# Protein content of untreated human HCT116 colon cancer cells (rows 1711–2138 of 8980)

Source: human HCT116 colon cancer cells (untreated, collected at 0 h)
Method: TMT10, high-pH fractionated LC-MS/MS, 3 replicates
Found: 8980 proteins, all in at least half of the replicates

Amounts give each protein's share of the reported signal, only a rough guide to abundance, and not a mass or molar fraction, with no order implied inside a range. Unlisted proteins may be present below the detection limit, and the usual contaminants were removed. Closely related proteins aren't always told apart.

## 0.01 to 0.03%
AARSD1 (Alanyl-tRNA editing protein Aarsd1); ABLIM1 (Actin-binding LIM protein 1); ABR (Active breakpoint cluster region-related protein); ADAM10 (Disintegrin and metalloproteinase domain-containing protein 10); ADAM9 (Disintegrin and metalloproteinase domain-containing protein 9); ADK (Adenosine kinase); ADSS2 (Adenylosuccinate synthetase isozyme 2); AGO2 (Protein argonaute-2); AK3 (GTP:AMP phosphotransferase AK3, mitochondrial); ANKRD17 (Ankyrin repeat domain-containing protein 17); ARFGEF1 (Brefeldin A-inhibited guanine nucleotide-exchange protein 1); ARFIP1 (Arfaptin-1); ARID2 (AT-rich interactive domain-containing protein 2); ARIH1 (E3 ubiquitin-protein ligase ARIH1); ARPC3 (Actin-related protein 2/3 complex subunit 3); ARPC4 (Actin-related protein 2/3 complex subunit 4); ARPC5L (Actin-related protein 2/3 complex subunit 5-like protein); ASH2L (Set1/Ash2 histone methyltransferase complex subunit ASH2); ATP1B1 (Sodium/potassium-transporting ATPase subunit beta-1); B4DLN1 (Mitochondrial dicarboxylate carrier); BAZ2A (Bromodomain adjacent to zinc finger domain protein 2A); BCAS2 (Pre-mRNA-splicing factor SPF27); BICD2 (Protein bicaudal D homolog 2); BPNT1 (3'(2'),5'-bisphosphate nucleotidase 1).
BPNT2 (Golgi-resident adenosine 3',5'-bisphosphate 3'-phosphatase); C9orf78 (Splicing factor C9orf78); CAPG (Macrophage-capping protein); CC2D1A (Coiled-coil and C2 domain-containing protein 1A); CCDC137 (Coiled-coil domain-containing protein 137); CCDC6 (Coiled-coil domain-containing protein 6); CCN1 (CCN family member 1); CCNA2 (Cyclin-A2); CCNB1 (G2/mitotic-specific cyclin-B1); CDC23 (Cell division cycle protein 23 homolog); CDK5RAP3 (CDK5 regulatory subunit-associated protein 3); CEMIP2 (Cell surface hyaluronidase CEMIP2); CEP131 (Centrosomal protein of 131 kDa); CERS2 (Ceramide synthase 2); CHAMP1 (Chromosome alignment-maintaining phosphoprotein 1); CHD1L (Chromodomain-helicase-DNA-binding protein 1-like); CHMP1A (Charged multivesicular body protein 1a); CHUK (Inhibitor of nuclear factor kappa-B kinase subunit alpha); CLIC4 (Chloride intracellular channel protein 4); CNOT3 (CCR4-NOT transcription complex subunit 3); COG1 (Conserved oligomeric Golgi complex subunit 1); COG2 (Conserved oligomeric Golgi complex subunit 2); CPNE1 (Copine-1); CPT2 (Carnitine O-palmitoyltransferase 2, mitochondrial).
CREBBP (CREB-binding protein); CSK (Tyrosine-protein kinase CSK); CSNK2A2 (Casein kinase II subunit alpha'); CWF19L1 (CWF19-like protein 1); DCAF13 (DDB1- and CUL4-associated factor 13); DDX47 (Probable ATP-dependent RNA helicase DDX47); DDX52 (Probable ATP-dependent RNA helicase DDX52); DECR1 (2,4-dienoyl-CoA reductase [(3E)-enoyl-CoA-producing], mitochondrial); DFFA (DNA fragmentation factor subunit alpha); DHCR24 (Delta(24)-sterol reductase); DNAJB11 (DnaJ homolog subfamily B member 11); DNAJC11 (DnaJ homolog subfamily C member 11); DRG1 (Developmentally-regulated GTP-binding protein 1); DYNLL2 (Dynein light chain 2, cytoplasmic); EDC3 (Enhancer of mRNA-decapping protein 3); EDRF1 (Erythroid differentiation-related factor 1); EFL1 (Elongation factor-like GTPase 1); EIF2AK2 (Interferon-induced, double-stranded RNA-activated protein kinase); EIF2B3 (Translation initiation factor eIF2B subunit gamma); ENOPH1 (Enolase-phosphatase E1); ENY2 (Transcription and mRNA export factor ENY2); EP400 (E1A-binding protein p400); EPS8 (Epidermal growth factor receptor kinase substrate 8); ERBIN (Erbin).
EREG (Proepiregulin); ERGIC3 (Endoplasmic reticulum-Golgi intermediate compartment protein 3); ETHE1 (Persulfide dioxygenase ETHE1, mitochondrial); EXOC4 (Exocyst complex component 4); EXOSC9 (Exosome complex component RRP45); FANCD2 (Fanconi anemia group D2 protein); FERMT2 (Fermitin family homolog 2); FMR1 (Fragile X messenger ribonucleoprotein 1); FRYL (Protein furry homolog-like); GAR1 (H/ACA ribonucleoprotein complex subunit 1); GBE1 (1,4-alpha-glucan-branching enzyme); GDI1 (Rab GDP dissociation inhibitor alpha); GET3 (ATPase GET3); GIT1 (ARF GTPase-activating protein GIT1); GMPR2 (GMP reductase 2); GNA11 (Guanine nucleotide-binding protein subunit alpha-11); GNB2 (Guanine nucleotide-binding protein G(I)/G(S)/G(T) subunit beta-2); GRWD1 (Glutamate-rich WD repeat-containing protein 1); GTF2E2 (Transcription initiation factor IIE subunit beta); HACD3 (Very-long-chain (3R)-3-hydroxyacyl-CoA dehydratase 3); HAT1 (Histone acetyltransferase type B catalytic subunit); HKDC1 (Hexokinase HKDC1); HM13 (Signal peptide peptidase); HMCN1 (Hemicentin-1).
HMOX2 (Heme oxygenase 2); HOOK1 (Protein Hook homolog 1); HPCAL1/HPCA (Hippocalcin-like protein 1); HSPA14 (Heat shock 70 kDa protein 14); IFI16 (Gamma-interferon-inducible protein 16); INF2 (Inverted formin-2); INTS13 (Integrator complex subunit 13); IRGQ (Immunity-related GTPase family Q protein); IST1 (IST1 homolog); ISY1 (Pre-mRNA-splicing factor ISY1 homolog); ITGA2 (Integrin alpha-2); KIF14 (Kinesin-like protein KIF14); KIF21A (Kinesin-like protein KIF21A); KIF2A (Kinesin-like protein KIF2A); KIFBP (KIF-binding protein); KMT2A (Histone-lysine N-methyltransferase 2A); KNL1 (Outer kinetochore KNL1 complex subunit KNL1); KNTC1 (Kinetochore-associated protein 1); KPNA1 (Importin subunit alpha-5); KPNA3 (Importin subunit alpha-4); LAMC1 (Laminin subunit gamma-1); LAS1L (Ribosomal biogenesis protein LAS1L); LEMD3 (Inner nuclear membrane protein Man1); LIMS1 (LIM and senescent cell antigen-like-containing domain protein 1).
LSM14A (Protein LSM14 homolog A); LSM2 (U6 snRNA-associated Sm-like protein LSm2); LSM4 (U6 snRNA-associated Sm-like protein LSm4); LUC7L (Putative RNA-binding protein Luc7-like 1); LYPLAL1 (Lysophospholipase-like protein 1); MANF (Mesencephalic astrocyte-derived neurotrophic factor); MAOB (Amine oxidase [flavin-containing] B); MAP1B (Microtubule-associated protein 1B); MBD3 (Methyl-CpG-binding domain protein 3); MED1 (Mediator of RNA polymerase II transcription subunit 1); MED12 (Mediator of RNA polymerase II transcription subunit 12); MET (Hepatocyte growth factor receptor); MGA (MAX gene-associated protein); MGME1 (Mitochondrial genome maintenance exonuclease 1); MIF (Macrophage migration inhibitory factor); MIPEP (Mitochondrial intermediate peptidase); MISP (Mitotic interactor and substrate of PLK1); MKLN1 (Muskelin); MOB1A/MOB1B (MOB kinase activator 1A); MRPL11 (Large ribosomal subunit protein uL11m); MRPL39 (Large ribosomal subunit protein mL39); MRPL44 (Large ribosomal subunit protein mL44); MRPL46 (Large ribosomal subunit protein mL46); MRPS26 (Small ribosomal subunit protein mS26).
MRPS27 (Small ribosomal subunit protein mS27); MRPS7 (Small ribosomal subunit protein uS7m); MRRF (Ribosome-recycling factor, mitochondrial); NAE1 (NEDD8-activating enzyme E1 regulatory subunit); NDUFA9 (NADH dehydrogenase [ubiquinone] 1 alpha subcomplex subunit 9, mitochondrial); NDUFS2 (NADH dehydrogenase [ubiquinone] iron-sulfur protein 2, mitochondrial); NDUFV1 (NADH dehydrogenase [ubiquinone] flavoprotein 1, mitochondrial); NFKB2 (Nuclear factor NF-kappa-B p100 subunit); NIPBL (Nipped-B-like protein); NIPSNAP1 (Protein NipSnap homolog 1); NIT2 (Omega-amidase NIT2); NLE1 (Notchless protein homolog 1); NLN (Neurolysin, mitochondrial); NME1 (Nucleoside diphosphate kinase A); NOC4L (Nucleolar complex protein 4 homolog); NPM3 (Nucleoplasmin-3); NT5E (5'-nucleotidase); NUCB1 (Nucleobindin-1); NUP85 (Nuclear pore complex protein Nup85); NUP88 (Nuclear pore complex protein Nup88); NUTF2 (Nuclear transport factor 2); OCIAD1 (OCIA domain-containing protein 1); OGDH (2-oxoglutarate dehydrogenase complex component E1); PAF1 (RNA polymerase II-associated factor 1 homolog).
PAFAH1B3 (Platelet-activating factor acetylhydrolase IB subunit alpha1); PAK1IP1 (p21-activated protein kinase-interacting protein 1); PCBP2 (Poly(rC)-binding protein 2); PCID2 (PCI domain-containing protein 2); PCK2 (Phosphoenolpyruvate carboxykinase [GTP], mitochondrial); PDCD6 (Programmed cell death protein 6); PDHB (Pyruvate dehydrogenase E1 component subunit beta, mitochondrial); PDIA5 (Protein disulfide-isomerase A5); PFDN6 (Prefoldin subunit 6); PGRMC1 (Membrane-associated progesterone receptor component 1); PHIP (PH-interacting protein); PHLDB2 (Pleckstrin homology-like domain family B member 2); PIN4 (Peptidyl-prolyl cis-trans isomerase NIMA-interacting 4); PITPNA (Phosphatidylinositol transfer protein alpha isoform); PLXNB2 (Plexin-B2); POLR3A (DNA-directed RNA polymerase III subunit RPC1); PPIP5K2 (Inositol hexakisphosphate and diphosphoinositol-pentakisphosphate kinase 2); PPL (Periplakin); PPP1R10 (Serine/threonine-protein phosphatase 1 regulatory subunit 10); PPP1R7 (Protein phosphatase 1 regulatory subunit 7); PPP1R9B (Neurabin-2); PPP2R2A (Serine/threonine-protein phosphatase 2A 55 kDa regulatory subunit B alpha isoform); PPP6C (Serine/threonine-protein phosphatase 6 catalytic subunit); PPP6R3 (Serine/threonine-protein phosphatase 6 regulatory subunit 3).
PPWD1 (Peptidylprolyl isomerase domain and WD repeat-containing protein 1); PRC1 (Protein regulator of cytokinesis 1); PRIM1 (DNA primase small subunit); PRRC2B (Protein PRRC2B); PSAP (Prosaposin); PSMB4 (Proteasome subunit beta type-4); PSME2 (Proteasome activator complex subunit 2); PSME3 (Proteasome activator complex subunit 3); PSME3IP1 (PSME3-interacting protein); PTGFRN (Prostaglandin F2 receptor negative regulator); PWP1 (Periodic tryptophan protein 1 homolog); QSOX2 (Sulfhydryl oxidase 2); RAB11FIP1 (Rab11 family-interacting protein 1); RABEP1 (Rab GTPase-binding effector protein 1); RAP1A (Ras-related protein Rap-1A); RAP1GDS1 (Rap1 GTPase-GDP dissociation stimulator 1); RBM15 (RNA-binding protein 15); RBM19 (Probable RNA-binding protein 19); RCC1 (Regulator of chromosome condensation); RCN2 (Reticulocalbin-2); RECQL5 (ATP-dependent DNA helicase Q5); REXO2 (Oligoribonuclease, mitochondrial); RFC3 (Replication factor C subunit 3); RMDN1 (Regulator of microtubule dynamics protein 1).
RPL7L1 (Ribosomal protein uL30-like); RPRD2 (Regulation of nuclear pre-mRNA domain-containing protein 2); RPS27 (Small ribosomal subunit protein eS27); RPTOR (Regulatory-associated protein of mTOR); RRP15 (RRP15-like protein); RTCA (RNA 3'-terminal phosphate cyclase); RTF1 (RNA polymerase-associated protein RTF1 homolog); RTN4 (Reticulon-4); S100A11 (Protein S100-A11); SCFD1 (Sec1 family domain-containing protein 1); SCYL2 (SCY1-like protein 2); SEC23A (Protein transport protein Sec23A); SEH1L (Nucleoporin SEH1); SFMBT1 (Scm-like with four MBT domains protein 1); SFXN1 (Sideroflexin-1); SGPL1 (Sphingosine-1-phosphate lyase 1); SH3BGRL (Adapter SH3BGRL); SH3PXD2B (SH3 and PX domain-containing protein 2B); SIN3A (Paired amphipathic helix protein Sin3a); SKIC8 (Superkiller complex protein 8); SLC25A11 (Mitochondrial 2-oxoglutarate/malate carrier protein); SLC25A13 (Electrogenic aspartate/glutamate antiporter SLC25A13, mitochondrial); SLC38A1 (Sodium-coupled neutral amino acid symporter 1); SLC4A1AP (Kanadaptin).
SMARCAD1 (SWI/SNF-related matrix-associated actin-dependent regulator of chromatin subfamily A containing DEAD/H box 1); SMC5 (Structural maintenance of chromosomes protein 5); SMG1 (Serine/threonine-protein kinase SMG1); SMN1 (Survival motor neuron protein); SMPD4 (Sphingomyelin phosphodiesterase 4); SNRPA1 (U2 small nuclear ribonucleoprotein A'); SNRPF (Small nuclear ribonucleoprotein F); SNX12 (Sorting nexin-12); SNX3 (Sorting nexin-3); SNX6 (Sorting nexin-6); SPCS2 (Signal peptidase complex subunit 2); SPCS3 (Signal peptidase complex subunit 3); SPEN (Msx2-interacting protein); SPR (Sepiapterin reductase); SPTLC2 (Serine palmitoyltransferase 2); SRM (Spermidine synthase); SRP9 (Signal recognition particle 9 kDa protein); SRSF2 (Serine/arginine-rich splicing factor 2); SRSF4 (Serine/arginine-rich splicing factor 4); STAG1 (Cohesin subunit SA-1); STAG2 (Cohesin subunit SA-2); STAM (Signal transducing adapter molecule 1); STK10 (Serine/threonine-protein kinase 10); STOML2 (Stomatin-like protein 2, mitochondrial).
STRBP (Spermatid perinuclear RNA-binding protein); STXBP2 (Syntaxin-binding protein 2); SUMO2 (Small ubiquitin-related modifier 2); SUPV3L1 (ATP-dependent RNA helicase SUPV3L1, mitochondrial); SURF6 (Surfeit locus protein 6); TASOR (Protein TASOR); TBK1 (Serine/threonine-protein kinase TBK1); TBL2 (Transducin beta-like protein 2); TCAF1 (TRPM8 channel-associated factor 1); TERF2IP (Telomeric repeat-binding factor 2-interacting protein 1); THADA (tRNA (32-2'-O)-methyltransferase regulator THADA); THUMPD3 (tRNA (guanine(6)-N(2))-methyltransferase THUMP3); TM9SF3 (Transmembrane 9 superfamily member 3); TM9SF4 (Transmembrane 9 superfamily member 4); TMF1 (TATA element modulatory factor); TPMT (Thiopurine S-methyltransferase); TRIM72 (Tripartite motif-containing protein 72); TRIP10 (Cdc42-interacting protein 4); TRIP6 (Thyroid receptor-interacting protein 6); TRIR (Telomerase RNA component interacting RNase); TRMT5 (tRNA (guanine(37)-N(1))-methyltransferase); TRNT1 (CCA tRNA nucleotidyltransferase 1, mitochondrial); TSNAX (Translin-associated protein X); TTC1 (Tetratricopeptide repeat protein 1).
TTF2 (Transcription termination factor 2); TUBB3 (Tubulin beta-3 chain); TUBGCP2 (Gamma-tubulin complex component 2); TUBGCP3 (Gamma-tubulin complex component 3); UBE2L3/UBE2L5 (Ubiquitin-conjugating enzyme E2 L3); UBE4A (Ubiquitin conjugation factor E4 A); UBLCP1 (Ubiquitin-like domain-containing CTD phosphatase 1); UBR2 (E3 ubiquitin-protein ligase UBR2); UCK2 (Uridine-cytidine kinase 2); UQCRB (Cytochrome b-c1 complex subunit 7); UQCRH/UQCRHL (Cytochrome b-c1 complex subunit 6, mitochondrial); URB2 (Unhealthy ribosome biogenesis protein 2 homolog); VAT1 (Synaptic vesicle membrane protein VAT-1 homolog); VCPIP1 (Deubiquitinating protein VCPIP1); VPS11 (Vacuolar protein sorting-associated protein 11 homolog); VPS52 (Vacuolar protein sorting-associated protein 52 homolog); VTA1 (Vacuolar protein sorting-associated protein VTA1 homolog); WASHC5 (WASH complex subunit 5); WDR33 (pre-mRNA 3' end processing protein WDR33); WNK1 (Serine/threonine-protein kinase WNK1); XRCC1 (DNA repair protein XRCC1); YARS2 (Tyrosine--tRNA ligase, mitochondrial); YKT6 (Synaptobrevin homolog YKT6); YRDC (Threonylcarbamoyl-AMP synthase).
YTHDF2 (YTH domain-containing family protein 2); ZMYND8 (MYND-type zinc finger-containing chromatin reader ZMYND8); ZNF326 (DBIRD complex subunit ZNF326).

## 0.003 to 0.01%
AAMP (Angio-associated migratory cell protein); ACAT2 (Acetyl-CoA acetyltransferase, cytosolic); ARMC6 (Armadillo repeat-containing protein 6); BLVRB (Flavin reductase (NADPH)); CAPZA2 (F-actin-capping protein subunit alpha-2); CASK (Peripheral plasma membrane protein CASK); CAT (Catalase); CHAF1B (Chromatin assembly factor 1 subunit B); CLASP2 (CLIP-associating protein 2); COA7 (Cytochrome c oxidase assembly factor 7); COG4 (Conserved oligomeric Golgi complex subunit 4); CRKL (Crk-like protein); CRYZ (Quinone oxidoreductase); CSTF1 (Cleavage stimulation factor subunit 1); CTSD (Cathepsin D); DARS2 (Aspartate--tRNA ligase, mitochondrial); DDX31 (ATP-dependent DNA helicase DDX31); DDX49 (Probable ATP-dependent RNA helicase DDX49); DHFR (Dihydrofolate reductase); DHPS (Deoxyhypusine synthase).
DHX36 (ATP-dependent DNA/RNA helicase DHX36); DNPEP (Aspartyl aminopeptidase); ECD (Protein ecdysoneless homolog); ELP3 (Elongator complex protein 3); FIS1 (Mitochondrial fission 1 protein); FKBP9 (Peptidyl-prolyl cis-trans isomerase FKBP9); GALNT2 (Polypeptide N-acetylgalactosaminyltransferase 2); GALNT7 (N-acetylgalactosaminyltransferase 7); GATD3 (Glutamine amidotransferase-like class 1 domain-containing protein 3, mitochondrial); GNL1 (Guanine nucleotide-binding protein-like 1); GRHPR (Glyoxylate reductase/hydroxypyruvate reductase); GSK3B (Glycogen synthase kinase-3 beta); GTF2B (Transcription initiation factor IIB); GTPBP10 (GTP-binding protein 10); GTSF1 (Gametocyte-specific factor 1); GYG1 (Glycogenin-1); HDAC2 (Histone deacetylase 2); HLA-A (HLA class I histocompatibility antigen, A alpha chain); HPRT1 (Hypoxanthine-guanine phosphoribosyltransferase); HSD17B11 (Estradiol 17-beta-dehydrogenase 11).
ITGB5 (Integrin beta-5); ITSN2 (Intersectin-2); KDELR1 (ER lumen protein-retaining receptor 1); LSR (Lipolysis-stimulated lipoprotein receptor); MAGED2 (Melanoma-associated antigen D2); MAP1S (Microtubule-associated protein 1S); MAP2K4 (Dual specificity mitogen-activated protein kinase kinase 4); MARK2 (Serine/threonine-protein kinase MARK2); MFSD10 (Major facilitator superfamily domain-containing protein 10); MORF4L1 (Mortality factor 4-like protein 1); MRPL18 (Large ribosomal subunit protein uL18m); MRPL2 (Large ribosomal subunit protein uL2m); MRPL4 (Large ribosomal subunit protein uL4m); MRPL47 (Large ribosomal subunit protein uL29m); MRPS31 (Small ribosomal subunit protein mS31); MTCH2 (Mitochondrial carrier homolog 2); MTPAP (Poly(A) RNA polymerase, mitochondrial); NAPA (Alpha-soluble NSF attachment protein); NCAPD3 (Condensin-2 complex subunit D3); NCDN (Neurochondrin).
NCOA5 (Nuclear receptor coactivator 5); NDUFV2 (NADH dehydrogenase [ubiquinone] flavoprotein 2, mitochondrial); NGDN (Neuroguidin); NOP16 (Nucleolar protein 16); NOP53 (Ribosome biogenesis protein NOP53); NT5DC2 (5'-nucleotidase domain-containing protein 2); OGFR (Opioid growth factor receptor); ORC3 (Origin recognition complex subunit 3); OSBPL3 (Oxysterol-binding protein-related protein 3); PAIP1 (Polyadenylate-binding protein-interacting protein 1); PCYOX1 (Prenylcysteine oxidase 1); PFDN5 (Prefoldin subunit 5); PIK3C2A (Phosphatidylinositol 4-phosphate 3-kinase C2 domain-containing subunit alpha); PIK3R4 (Phosphoinositide 3-kinase regulatory subunit 4); PIR (Pirin); PLCG1 (1-phosphatidylinositol 4,5-bisphosphate phosphodiesterase gamma-1); PMM2 (Phosphomannomutase 2); PNPLA6 (Patatin-like phospholipase domain-containing protein 6); POGZ (Pogo transposable element with ZNF domain); POLR1C (DNA-directed RNA polymerases I and III subunit RPAC1).
PPIE (Peptidyl-prolyl cis-trans isomerase E); PURA (Transcriptional activator protein Pur-alpha); RAB35 (Ras-related protein Rab-35); RAD21 (Double-strand-break repair protein rad21 homolog); RALA (Ras-related protein Ral-A); RBBP4 (Histone-binding protein RBBP4); RBM34 (RNA-binding protein 34); RBM6 (RNA-binding protein 6); RNF114 (E3 ubiquitin-protein ligase RNF114); RPS6KA1 (Ribosomal protein S6 kinase alpha-1); SAMHD1 (Deoxynucleoside triphosphate triphosphohydrolase SAMHD1); SEPTIN10 (Septin-10); SHMT1 (Serine hydroxymethyltransferase, cytosolic); SMAD4 (Mothers against decapentaplegic homolog 4); SMARCA1 (SWI/SNF-related matrix-associated actin-dependent regulator of chromatin subfamily A member 1); SOBP (Sine oculis-binding protein homolog); SRBD1 (S1 RNA-binding domain-containing protein 1); SRSF10 (Serine/arginine-rich splicing factor 10); ST14 (Suppressor of tumorigenicity 14 protein); STK3 (Serine/threonine-protein kinase 3).
STRN (Striatin); TBCE (Tubulin-specific chaperone E); TFB2M (Dimethyladenosine transferase 2, mitochondrial); TIPRL (TIP41-like protein); UBA3 (NEDD8-activating enzyme E1 catalytic subunit); UBQLN1 (Ubiquilin-1); UBR7 (Putative E3 ubiquitin-protein ligase UBR7); UBXN7 (UBX domain-containing protein 7); UPF2 (Regulator of nonsense transcripts 2); USP11 (Ubiquitin carboxyl-terminal hydrolase 11); USP36 (Ubiquitin carboxyl-terminal hydrolase 36); USP8 (Ubiquitin carboxyl-terminal hydrolase 8); WASF2 (Actin-binding protein WASF2).